CTHT_0009750, Vacuolar protein sorting-associated protein 26-like protein, Chaetomium thermophilum [G0S0E6]

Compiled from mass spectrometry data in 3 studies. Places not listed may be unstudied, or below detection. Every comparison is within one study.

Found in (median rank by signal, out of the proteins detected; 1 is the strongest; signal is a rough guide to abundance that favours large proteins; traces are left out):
mycelium; #1100 of 3700 (1 study)
cultured cells; #2000 of 5000 (1 study)

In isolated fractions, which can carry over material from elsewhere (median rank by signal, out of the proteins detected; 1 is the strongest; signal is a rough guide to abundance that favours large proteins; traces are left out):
cultured cells, high-molecular-weight SEC fractions; #580 of 3000 (1 study)